Title: PA14_30770 Putative transcriptional regulator, AsnC family in Pseudomonas aeruginosa

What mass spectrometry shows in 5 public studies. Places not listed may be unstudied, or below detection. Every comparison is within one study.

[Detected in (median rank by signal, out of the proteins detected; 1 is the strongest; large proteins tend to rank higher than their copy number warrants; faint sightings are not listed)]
  cultured cells; no. 1300 of 2500 (4 studies, 870 to 1500)

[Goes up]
  Pseudomonas aeruginosa PA14 liquid cultures | 6 h vs 1 h of growth | 1.9x (n=4)
  Pseudomonas aeruginosa PA14 liquid cultures | 10 h vs 1 h of growth | 2.3x (n=4)

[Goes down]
  Pseudomonas aeruginosa UCBPP-PA14 cells in MOPS minimal medium | nutrient-replete growth vs 48 h nitrogen starvation | 4.2x (n=4)